Title: POT1 (Protection of telomeres protein 1), Homo sapiens [Q9NUX5]

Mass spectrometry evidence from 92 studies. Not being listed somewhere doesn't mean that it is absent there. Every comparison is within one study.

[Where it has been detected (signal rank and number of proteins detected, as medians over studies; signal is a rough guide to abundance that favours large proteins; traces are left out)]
- blastocyst | no. 280 of 5800 (1 study)
- 2-cell embryo | no. 490 of 6100 (1 study)
- germinal vesicle oocytes | no. 660 of 6000 (1 study)
- PANC-1 cells | no. 3000 of 8600 (1 study)
- A549 cells (Homo sapiens with Influenza A virus) | no. 3700 of 8600 (1 study)
- A375R cells | no. 3000 of 5600 (1 study)
- Ramos cells | no. 3600 of 6600 (1 study)
- MIA PaCa-2 cells | no. 3800 of 7000 (1 study)
- NCI-H660 cells | no. 4600 of 9500 (1 study)
- fibroblasts (Homo sapiens with Human betaherpesvirus 5) | no. 4000 of 6900 (1 study)
- Mast97 cells | no. 4600 of 8700 (1 study)
- D283 Med cells | no. 4800 of 9600 (1 study)
- Jurkat cells | no. 4500 of 8400 (2 studies, 4100 to 4900)
- RKO cells | no. 3800 of 5900 (1 study)
- embryoid bodies | no. 4800 of 9500 (1 study)
- NALM-6 cells | no. 4500 of 8100 (1 study)
- induced pluripotent stem cells | no. 5000 of 9600 (2 studies, 4900 to 5100)
- foreskin fibroblasts | no. 4300 of 7200 (1 study)
- Flp-In T-REx 293 cells | no. 4700 of 8300 (1 study)
- CD4+ T cells | no. 4500 of 7700 (1 study)
- memory T cells | no. 3900 of 5500 (1 study)
- KCNR cells | no. 4900 of 8700 (1 study)
- MAST109 cells | no. 4900 of 8700 (1 study)
- MM.1S cells | no. 4800 of 8300 (1 study)
- THP-1 cells | no. 4100 of 5900 (1 study)
- JJN-3 cells | no. 4900 of 8400 (1 study)
- lentoid bodies | no. 5100 of 8700 (1 study)
- LNCaP cells | no. 5200 of 8800 (1 study)
- NCI-H929 cells | no. 5100 of 8500 (1 study)
- K562 cells | no. 4800 of 7400 (6 studies, 2700 to 5200)
- HT-29 cells | no. 5200 of 8600 (2 studies, 4300 to 6000)
- fibroblasts (Homo sapiens with human cytomegalovirus) | no. 4500 of 6600 (1 study)
- HT-1080 cells | no. 5200 of 8500 (2 studies, 4700 to 5600)
- HCT116 cells | no. 5300 of 9000 (3 studies, 4700 to 6900)
- TIG-3 cells | no. 4600 of 6700 (1 study)
- HAP1 cells | no. 5300 of 9000 (2 studies, 4900 to 5800)
- LM2 cells | no. 4800 of 7400 (1 study)
- HEK293 cells | no. 5300 of 8900 (5 studies, 4800 to 7500)
- Huh7 cells | no. 5100 of 8000 (2 studies, 4200 to 5900)
- A549 cells | no. 5100 of 8100 (3 studies, 4100 to 5500)
- CD34+ hematopoietic stem/progenitor cells | no. 4800 of 7000 (1 study)
- LP-1 cells | no. 5300 of 8100 (1 study)
- OPM-2 cells | no. 5300 of 8100 (1 study)
- Calu-3 cells (Homo sapiens with Severe acute respiratory syndrome coronavirus 2) | no. 5100 of 7400 (1 study)
- BT-20 cells | no. 5300 of 8100 (1 study)
- MV4-11 cells | no. 5400 of 8400 (2 studies, 5100 to 5800)
- embryonic stem cells | no. 5700 of 9300 (2 studies, 5200 to 6200)
- SH-SY5Y cells | no. 5800 of 9400 (5 studies, 4700 to 6400)
- A375 cells | no. 5300 of 8000 (3 studies, 3400 to 5400)
- HMC3 cells | no. 5400 of 8200 (1 study)
- SK-MEL-28 cells | no. 6300 of 11000 (1 study)
- HepG2 cells | no. 5500 of 8300 (4 studies, 3300 to 6200)
- PC-3 cells | no. 5800 of 9000 (1 study)
- cultured cancer cells | no. 5600 of 8300 (1 study)
- LS1034 cells | no. 5500 of 7900 (1 study)
- MDA-MB-468 cells | no. 6400 of 11000 (1 study)
- HEK293T cells | no. 5700 of 8500 (5 studies, 4800 to 6200)
- MCF7 cells | no. 5800 of 8600 (1 study)
- TT cells | no. 5600 of 8100 (1 study)
- lymphoma cell lines | no. 6000 of 9100 (1 study)
- iPSC-derived neural cells | no. 5700 of 8300 (1 study)
- MDA-MB-231 cells | no. 6100 of 9400 (1 study)
- 1321N1 cells | no. 7100 of 11000 (1 study)
- Merkel cell carcinoma xenograft tumor (Homo sapiens with Mus musculus) | no. 7400 of 11000 (1 study)

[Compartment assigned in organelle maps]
- nucleus | NCI-H1568 cells, HEK293 cells
- nucleosol | HCC827 cells

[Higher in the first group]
- surgically resected breast tissue from patients with triple-negative breast cancer; triple-negative breast tumor vs matched adjacent non-tumor tissue: 1.9× (n=9)
- human Calu-3 lung adenocarcinoma cells; ancestral SARS-CoV-2 (3 days) vs not infected: 1.5× (n=3)
- human HEK293T cells; chronic heat stress 39 °C for 1 day vs 37 °C, wild type: 1.5× (n=3)
- human HEK293T cells; chronic heat stress 39 °C for 4 days vs 37 °C, wild type: 1.5× (n=3)
- human induced pluripotent stem cells 201B7 vs human dermal fibroblasts HDF1388 in culture; iPSC 201B7 vs parental dermal fibroblasts: 4.2× (n=3)
- human LNCaP prostate cancer cells vs human RWPE-1 benign prostate epithelial cells; LNCaP prostate cancer cells vs benign RWPE-1 cells, both in MEM: 1.6× (n=3)
- human MDA-MB-231 triple-negative breast cancer cells; radioresistant vs parental (radiosensitive): 1.6× (n=3)
- human PC3 prostate cancer cells vs human RWPE-1 benign prostate epithelial cells; PC3 prostate cancer cells vs benign RWPE-1 cells, both in MEM: 1.9× (n=3)

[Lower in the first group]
- human A375 melanoma cells; CR-1-31-B (10 nM, 36 h) vs DMSO: 1.5× (n=4)
- human A549-ACE2 cells; SARS-CoV-2 infection (24 h) vs uninfected: 1.6× (n=2)
- primary human intrahepatic cholangiocytes grown in culture; 3 µM Compound X (18 h) vs DMSO vehicle: 2.1× (n=3)
- human HEK293 cells; BI03058451 (1 µM, 24 h) vs DMSO: 1.3× (n=3)
- human HEK293 cells; ATP5F1B knockout vs wild type: 1.8× (n=3)
- human HEK293 wild-type cells; hypoxia (1% O2, 1 week) vs normoxia (21% O2): 1.6× (n=3)
- proliferative early-passage human IMR90 lung fibroblasts; Inflachromene (5 days) vs untreated: 1.7× (n=3)
- human hiPSC-derived Ngn2-induced neurons vs human hiPSCs; Ngn2-induced neurons (18 days) vs hiPSCs: 4.7× (n=2)
- human induced pluripotent stem cells differentiated into keratinocytes in culture; day 17 of differentiation vs day 0: 2.3× (n=5)
- human KOLF2.1J iPSCs differentiated into neurons in culture; day 10 of neuronal differentiation vs undifferentiated iPSCs: 6.1× (n=5)
- human KOLF2.1J iPSCs differentiated into neurons in culture; day 21 of neuronal differentiation vs undifferentiated iPSCs: 4× (n=5)
- human KOLF2.1J iPSCs differentiated into neurons in culture; day 28 of neuronal differentiation vs undifferentiated iPSCs: 4.7× (n=5)
- human Ff-I01 iPSCs differentiated into hepatocyte-like cells in 2D culture; day 13 of differentiation vs day 0 iPSCs: 1.8× (n=3)
- human Ff-I01 iPSCs differentiated into hepatocyte-like cells in 2D culture; day 21 of differentiation vs day 0 iPSCs: 2.6× (n=3)
- human LNCaP cells; compound T (48 h) vs DMSO: 1.8× (n=3)
- human SH-SY5Y neuroblastoma cells; differentiation for 10 days vs undifferentiated, wild type: 1.5× (n=3)
- human U251 glioblastoma cells under continuous temozolomide treatment; temozolomide for 6 days vs untreated: 1.6× (n=5)

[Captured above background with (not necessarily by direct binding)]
- biotinylated DNA pull-downs from nuclear extracts of human glioblastoma stem cells; IQGAP3 promoter region 1 DNA pull-down vs control pull-down: quantified only in promoter region 1 (n=2)
- biotinylated DNA pull-downs from nuclear extracts of human glioblastoma stem cells; IQGAP3 promoter region 2 DNA pull-down vs control pull-down: quantified only in promoter region 2 (n=2)
- streptavidin-bead pull-downs from human HEK293T cell lysate; nucleosome pull-down vs empty beads: quantified only in nucleosome (n=3)
- streptavidin-bead pull-downs from human HEK293T cell lysate; chromatosome (unmodified H1.2) pull-down vs empty beads: quantified only in chromatosome unmodified (n=3)
- streptavidin pull-downs of biotinylated AviTag-ubiquitin from human HEK293T cells co-expressing HA-BirA fusions; BirA-TRIM2 wild type vs BirA alone, both with proteasome inhibitor: 2.3× (n=4)
- streptavidin pull-downs of biotinylated AviTag-ubiquitin from human HEK293T cells co-expressing HA-BirA fusions; BirA-TRIM2 C60S dead vs BirA alone, both with proteasome inhibitor: 2.6× (n=4)
- streptavidin pull-downs of biotinylated AviTag-ubiquitin from human HEK293T cells co-expressing HA-BirA fusions; BirA-TRIM2 wild type vs BirA alone, no proteasome inhibitor: 2.3× (n=2)
- anti-telomere-factor ChIP pull-downs of crosslinked chromatin from human U2OS cells; TRF2 ChIP vs IgG ChIP: quantified only in TRF2 ChIP (n=4)
- dCas9-GFP pull-downs of crosslinked chromatin from human U2OS cells; telomere-targeting sgRNA vs GAL4 control sgRNA: 2100× (n=4)
- anti-TRF2 ChIP from crosslinked human U2OS cells vs anti-IgG ChIP from crosslinked human U2OS cells; TRF2 ChIP vs IgG ChIP: quantified only in TRF2 ChIP (n=4)

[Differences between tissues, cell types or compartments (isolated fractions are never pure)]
- Homo sapiens CD4+ T cells; nucleus vs cytosol, resting cells: 5.2× higher (n=3)